# lolA Outer-membrane lipoprotein carrier protein in Escherichia coli

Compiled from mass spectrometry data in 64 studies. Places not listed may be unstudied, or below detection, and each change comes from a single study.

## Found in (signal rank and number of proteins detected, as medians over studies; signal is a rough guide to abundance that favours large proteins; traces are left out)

* adhered cells: #410 of 950 (1 study)
* biofilm: #640 of 2100 (2 studies, 610 to 670)
* cultured cells: #680 of 1700 (58 studies, middle half 530 to 850)
* cultured cells (Escherichia coli with Escherichia virus T7): #940 of 2700 (1 study)
* cultured cells (Escherichia coli with Escherichia phage hildybeyeler): #900 of 2400 (1 study)
* cultured cells (Escherichia coli with Eggerthella lenta): #690 of 1300 (1 study)
* cultured cells (Escherichia coli with Piromyces finnis): #1100 of 1600 (1 study)

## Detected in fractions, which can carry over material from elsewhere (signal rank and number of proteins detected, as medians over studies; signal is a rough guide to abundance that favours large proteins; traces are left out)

* cultured cells, extracellular vesicles: #130 of 580 (1 study)
* cultured cells, insoluble fraction: #350 of 2100 (1 study)
* cultured cells, soluble fraction: #480 of 2100 (1 study)

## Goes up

* evolved K4Me1 vs K4e parental strain — engineered formatotrophic Escherichia coli K4 strains — 2x (n=3)
* evolved K4Me2 vs K4e parental strain — engineered formatotrophic Escherichia coli K4 strains — 2.2x (n=3)

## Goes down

* early stationary phase vs exponential phase — OOPS interphase (protein-RNA adducts) from UV-cross-linked Escherichia coli K-12 DH5α cells grown in M9LB medium — 1.5x (n=3)
* recA deletion vs wild type, both treated with ciprofloxacin — Escherichia coli clinical isolate FI10 cultures in LB medium — 1.7x (n=6)